Title: Paracoccidioides brasiliensis PADG_04588 60S ribosomal protein L22

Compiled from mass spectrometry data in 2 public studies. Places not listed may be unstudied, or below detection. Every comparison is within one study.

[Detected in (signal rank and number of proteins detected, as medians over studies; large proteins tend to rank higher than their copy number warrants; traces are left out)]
* cultured cells [#130 of 1800 (1 study)]
* yeast cells [#180 of 1200 (1 study)]

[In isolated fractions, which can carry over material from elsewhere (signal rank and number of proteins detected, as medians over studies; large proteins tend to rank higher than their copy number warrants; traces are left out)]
* cultured cells, extracellular vesicles [#130 of 660 (1 study)]